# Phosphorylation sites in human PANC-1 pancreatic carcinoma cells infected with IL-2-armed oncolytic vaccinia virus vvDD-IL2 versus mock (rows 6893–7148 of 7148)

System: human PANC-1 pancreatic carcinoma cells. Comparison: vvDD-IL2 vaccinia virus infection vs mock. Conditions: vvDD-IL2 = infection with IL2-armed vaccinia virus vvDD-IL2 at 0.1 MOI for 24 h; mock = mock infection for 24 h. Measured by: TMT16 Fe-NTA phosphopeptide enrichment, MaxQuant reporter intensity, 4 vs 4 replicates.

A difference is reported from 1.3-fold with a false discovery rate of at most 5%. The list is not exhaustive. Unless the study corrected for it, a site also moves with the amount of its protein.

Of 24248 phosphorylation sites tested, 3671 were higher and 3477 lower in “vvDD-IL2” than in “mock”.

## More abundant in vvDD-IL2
gene_name	residue	protein_id	fold_change	replicates_agreeing
VPS13B	S1033	Q7Z7G8	1.3x	4/4
BCLAF1	S711	Q9NYF8	1.3x	4/4
GTF3C3	S51	Q9Y5Q9	1.3x	4/4
TMEM131	S1604	Q92545	1.3x	4/4
ORC2	S143	Q13416	1.3x	4/4
SQSTM1	T278	Q13501	1.3x	4/4
CLASP2	S430	O75122	1.3x	4/4
PEX19	S66	P40855	1.3x	4/4
PDXDC1	T720	Q6P996	1.3x	4/4
PRDM2	S858	Q13029	1.3x	4/4
NHSL3	S145	Q9P206	1.3x	4/4
TAF2	S1188	Q6P1X5	1.3x	4/4
VAPA	S166	Q9P0L0	1.3x	4/4
HNRNPC	S240	P07910	1.3x	4/4
REEP2	S251	Q9BRK0	1.3x	4/4
CCDC88A	S1020	Q3V6T2	1.3x	4/4
RB1CC1	S1286	Q8TDY2	1.3x	4/4
MIA2	T1118	Q96PC5	1.3x	4/4
GTF3C2	S165	Q8WUA4	1.3x	4/4
PUS3	S45	Q9BZE2	1.3x	4/4
RBMX	S328	P38159	1.3x	4/4
LEO1	S220	Q8WVC0	1.3x	4/4
LUC7L3	S410	O95232	1.3x	4/4
POM121C	S358	A8CG34	1.3x	4/4
TCEAL3	S72	Q969E4	1.3x	4/4
GTF2F1	T446	P35269	1.3x	4/4
NIPBL	S882	Q6KC79	1.3x	4/4
RELL1	S161	Q8IUW5	1.3x	4/4
TRPS1	S216	Q9UHF7	1.3x	4/4
C2CD5	S293	Q86YS7	1.3x	4/4
THRAP3	S684	Q9Y2W1	1.3x	4/4
SETD2	S1207	Q9BYW2	1.3x	4/4
TCIRG1	S685	Q13488	1.3x	4/4
BOD1L1	S2037	Q8NFC6	1.3x	4/4
THOC2	S1514	Q8NI27	1.3x	4/4
EMC4	S36	Q5J8M3	1.3x	4/4
MUC1	S1240	P15941	1.3x	4/4
SRSF6	S84	Q13247	1.3x	4/4
OSBP	S200	P22059	1.3x	4/4
SYNM	S489	O15061	1.3x	4/4
RAI1	T1068	Q7Z5J4	1.3x	4/4
CCDC88C	S1778	Q9P219	1.3x	4/4
ZNF638	S1913	Q14966	1.3x	4/4
CBX4	S345	O00257	1.3x	4/4
OGA	Y805	O60502	1.3x	4/4
SAFB	S601	Q15424	1.3x	4/4
SRRM2	S1419	Q9UQ35	1.3x	4/4
NKTR	S244	P30414	1.3x	4/4
HCFC1	S666	P51610	1.3x	4/4
MED12	S1258	Q93074	1.3x	4/4
PTPN14	S879	Q15678	1.3x	4/4
SF3B2	S289	Q13435	1.3x	4/4
SYNPO	S501	Q8N3V7	1.3x	4/4
ELFN1	S461	P0C7U0	1.3x	4/4
ASH2L	S292	Q9UBL3	1.3x	4/4
PSMD3	S47	O43242	1.3x	4/4
ZNF148	S784	Q9UQR1	1.3x	4/4
LMNA	S212	P02545	1.3x	4/4
NUP107	S11	P57740	1.3x	4/4
ELF2	S424	Q15723	1.3x	4/4
SPEN	S2411	Q96T58	1.3x	4/4
KIF21A	S853	Q7Z4S6	1.3x	4/4
TP53BP2	S783	Q13625	1.3x	4/4
UCK1	S253	Q9HA47	1.3x	4/4
SRRM2	S875	Q9UQ35	1.3x	4/4
TAOK1	T972	Q7L7X3	1.3x	4/4
AHNAK	S1744	Q09666	1.3x	4/4
E4F1	S318	Q66K89	1.3x	4/4
SPATS2L	S116	Q9NUQ6	1.3x	4/4
RBM15	S128	Q96T37	1.3x	4/4
GFM1	S91	Q96RP9	1.3x	4/4
DKC1	S494	O60832	1.3x	4/4
ZNF318	S1420	Q5VUA4	1.3x	4/4
TCOF1	S1042	Q13428	1.3x	4/4
MIB2	S251	Q96AX9	1.3x	4/4
EHBP1L1	S914	Q8N3D4	1.3x	4/4
TMOD3	S59	Q9NYL9	1.3x	4/4
SON	S1954	P18583	1.3x	4/4
ANKRD11	S1792	Q6UB99	1.3x	4/4
AHNAK	S5867	Q09666	1.3x	4/4
SAFB	S383	Q15424	1.3x	4/4
CAST	S544	P20810	1.3x	4/4
SMC1A	S360	Q14683	1.3x	4/4
NR2C2	S219	P49116	1.3x	4/4
EIF2AK2	S456	P19525	1.3x	4/4
EPN1	S417	Q9Y6I3	1.3x	4/4
PTPN13	S348	Q12923	1.3x	4/4
SLC39A7	S276	Q92504	1.3x	4/4
GPRIN1	S571	Q7Z2K8	1.3x	4/4
CAMK2D	T336	Q13557	1.3x	4/4
RBMX	S337	P38159	1.3x	4/4
USP39	S42	Q53GS9	1.3x	4/4
SRRM1	S636	Q8IYB3	1.3x	4/4
CUX1	S760	P39880-3	1.3x	4/4
SPTBN1	S2338	Q01082	1.3x	4/4
SYNM	S1040	O15061	1.3x	4/4
EHD2	S468	Q9NZN4	1.3x	4/4
RTN4	S11	Q9NQC3	1.3x	4/4
GTF3C1	S1062	Q12789	1.3x	4/4
SUPT20H	T494	Q8NEM7	1.3x	4/4
ZNF148	S412	Q9UQR1	1.3x	4/4
MYO9A	S2522	B2RTY4	1.3x	4/4
USP42	S1166	Q9H9J4	1.3x	4/4
TACC2	S2554	O95359	1.3x	4/4
ZMYND11	S444	Q15326	1.3x	4/4
GORASP2	S436	Q9H8Y8	1.3x	4/4
PNN	S672	Q9H307	1.3x	4/4
LMTK2	S1450	Q8IWU2	1.3x	4/4
NUDC	S298	Q9Y266	1.3x	4/4
TBC1D8	S1054	O95759	1.3x	4/4
MAP7D2	S721	Q96T17	1.3x	4/4
SEC14L1	S224	Q92503	1.3x	4/4
LIMA1	S225	Q9UHB6	1.3x	4/4
INF2	S1229	Q27J81	1.3x	4/4
ESAM	S359	Q96AP7	1.3x	4/4
SCAF11	S474	Q99590	1.3x	4/4
FANCA	S1449	O15360	1.3x	4/4
EPRS1	S715	P07814	1.3x	4/4
AIDA	S144	Q96BJ3	1.3x	4/4
LIMA1	S604	Q9UHB6	1.3x	4/4
KRT19	S14	P08727	1.3x	4/4
TMEM179B	S217	Q7Z7N9	1.3x	4/4
VIM	S25	P08670	1.3x	4/4
PHF2	S459	O75151	1.3x	4/4
SPINDOC	S121	Q9BUA3	1.3x	4/4
PDXDC1	S721	Q6P996	1.3x	4/4
INTS10	S388	Q9NVR2	1.3x	4/4
SCAMP3	S85	O14828	1.3x	4/4
AHNAK2	S1253	Q8IVF2	1.3x	4/4
SIPA1	S908	Q96FS4	1.3x	4/4
MACROH2A2	S173	Q9P0M6	1.3x	4/4
RAD21	S545	O60216	1.3x	4/4
AHNAK	S5393	Q09666	1.3x	4/4
HTATSF1	S452	O43719	1.3x	4/4
SRSF10	S251	O75494	1.3x	4/4
BSDC1	S380	Q9NW68	1.3x	4/4
CEP350	T878	Q5VT06	1.3x	4/4
HBS1L	S137	Q9Y450	1.3x	4/4
DDX23	S106	Q9BUQ8	1.3x	4/4
PHF14	S84	O94880	1.3x	4/4
BRD1	S801	O95696	1.3x	4/4
ZDHHC5	S621	Q9C0B5	1.3x	4/4
SLC46A1	S458	Q96NT5	1.3x	4/4
PRPF38B	S394	Q5VTL8	1.3x	4/4
PAG1	S298	Q9NWQ8	1.3x	4/4
TUBB4B	S95	P68371	1.3x	4/4
UBAP2L	S1083	Q14157	1.3x	4/4
HEXIM2	S14	Q96MH2	1.3x	4/4
CREBBP	S1072	Q92793	1.3x	4/4
ZNF638	S1882	Q14966	1.3x	4/4
SCML2	S583	Q9UQR0	1.3x	4/4
RHBDF1	S283	Q96CC6	1.3x	4/4
CDKN1B	S10	P46527	1.3x	4/4
CUX1	S663	P39880-3	1.3x	4/4
KRR1	S3	Q13601	1.3x	4/4
RBMX2	S185	Q9Y388	1.3x	4/4
CUEDC1	S9	Q9NWM3	1.3x	4/4
MYBBP1A	S1186	Q9BQG0	1.3x	4/4
ZFC3H1	S726	O60293	1.3x	4/4
ACAP2	S387	Q15057	1.3x	4/4
SPAG9	S1238	O60271	1.3x	4/4
CCNL1	S372	Q9UK58	1.3x	4/4
NUP188	S1709	Q5SRE5	1.3x	4/4
EIF4B	S498	P23588	1.3x	4/4
EPB41	S560	P11171	1.3x	4/4
CEP170	S627	Q5SW79	1.3x	4/4
TDRD7	S319	Q8NHU6	1.3x	4/4
DOCK7	S910	Q96N67	1.3x	4/4
RSBN1	S93	Q5VWQ0	1.3x	4/4
SLC4A2	S173	P04920	1.3x	4/4
QKI	S69	Q96PU8	1.3x	4/4
SRSF10	S106	O75494	1.3x	4/4
TPR	S2037	P12270	1.3x	4/4
GIGYF2	S160	Q6Y7W6	1.3x	4/4
BRD9	S483	Q9H8M2	1.3x	4/4
LCA5	S547	Q86VQ0	1.3x	4/4
HMGA2	T100	P52926	1.3x	4/4
KAT7	S158	O95251	1.3x	4/4
SETD1A	T1167	O15047	1.3x	4/4
GPRIN1	S744	Q7Z2K8	1.3x	4/4
SYNPO	S854	Q8N3V7	1.3x	4/4
TP53BP1	T509	Q12888	1.3x	4/4
TCP1	S544	P17987	1.3x	4/4
SLC39A7	S275	Q92504	1.3x	4/4
UTRN	S295	P46939	1.3x	4/4
SLC4A7	T408	Q9Y6M7	1.3x	4/4
SYNE2	T6808	Q8WXH0	1.3x	4/4
LNPK	S194	Q9C0E8	1.3x	4/4
SRSF11	S456	Q05519	1.3x	4/4
HSPD1	S67	P10809	1.3x	4/4
DIP2C	T67	Q9Y2E4	1.3x	4/4
NUP214	S651	P35658	1.3x	4/4
EPB41L2	S598	O43491	1.3x	4/4
MYO5A	S1452	Q9Y4I1	1.3x	4/4
MYO1E	S1009	Q12965	1.3x	4/4
BRCA1	S1577	P38398	1.3x	4/4
RBM15B	S572	Q8NDT2	1.3x	4/4
SNAP23	S136	O00161	1.3x	4/4
NBN	S397	O60934	1.3x	4/4
MRPL39	S337	Q9NYK5	1.3x	4/4
CTU2	S419	Q2VPK5	1.3x	4/4
RB1CC1	S629	Q8TDY2	1.3x	4/4
VPS13B	S1002	Q7Z7G8	1.3x	4/4
TOP2A	S1297 and/or S1299 and/or S1302	P11388	1.3x	4/4
DBN1	S339	Q16643	1.3x	4/4
SMARCAD1	T54 and/or S57	Q9H4L7	1.3x	4/4
PALS1	S83	Q8N3R9	1.3x	4/4
ITGB1	Y783	P05556	1.3x	4/4
SCAF1	S872	Q9H7N4	1.3x	4/4
NHERF1	S299	O14745	1.3x	4/4
CDC42EP1	S101	Q00587	1.3x	4/4
CHAF1A	S199	Q13111	1.3x	4/4
RBM14	T629	Q96PK6	1.3x	4/4
SRSF5	S259	Q13243	1.3x	4/4
MDC1	S1878	Q14676	1.3x	4/4
RBM14	S649	Q96PK6	1.3x	4/4
HMGA2	S102	P52926	1.3x	4/4
PSMC3	S9	P17980	1.3x	4/4
MTFR1	S331	Q15390	1.3x	4/4
PHF2	S458	O75151	1.3x	4/4
MAP1B	T1788	P46821	1.3x	4/4
FAT1	S4473	Q14517	1.3x	4/4
LIMA1	S294	Q9UHB6	1.3x	4/4
INTS10	S381	Q9NVR2	1.3x	4/4
MYBBP1A	T1269	Q9BQG0	1.3x	4/4

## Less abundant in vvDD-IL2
gene_name	residue	accession	fold_change	replicates_agreeing
MKI67	T2211	P46013	1.3x	4/4
RNF6	S313	Q9Y252	1.3x	4/4
ATRX	S784	P46100	1.3x	4/4
ZC3H14	S620	Q6PJT7	1.3x	4/4
CEP350	S1830	Q5VT06	1.3x	4/4
SRFBP1	S231	Q8NEF9	1.3x	4/4
TLE1	S286	Q04724	1.3x	4/4
PUM2	S136	Q8TB72	1.3x	4/4
NONO	T450	Q15233	1.3x	4/4
OSBPL8	S63	Q9BZF1	1.3x	4/4
WDR70	S621	Q9NW82	1.3x	4/4
POLR1F	S242	Q3B726	1.3x	4/4
SH3D19	S369	Q5HYK7	1.3x	4/4
FAM65C	T349	A0A499FJE4	1.3x	4/4
MEPCE	S254	Q7L2J0	1.3x	4/4
OBI1	S719	Q5W0B1	1.3x	4/4
DLG5	T1011	Q8TDM6	1.3x	4/4
CEP131	S52	Q9UPN4	1.3x	4/4
FAM117A	S67	Q9C073	1.3x	4/4
USP8	S718	P40818	1.3x	4/4
NOSIP	S107	Q9Y314	1.3x	4/4
PDS5B	T1370	Q9NTI5	1.3x	4/4
BSDC1	T107	Q9NW68	1.3x	4/4
RYBP	S99	Q8N488	1.3x	4/4
CDK13	T588	Q14004	1.3x	4/4
SCAF11	S401 and/or S402	Q99590	1.3x	4/4
LRRFIP1	S581	Q32MZ4	1.3x	4/4
ARHGEF12	T736	Q9NZN5	1.3x	4/4
PLEC	T2886	Q15149	1.3x	4/4
SIPA1L1	S1181	O43166	1.3x	4/4
GAS2L3	S570	Q86XJ1	1.3x	4/4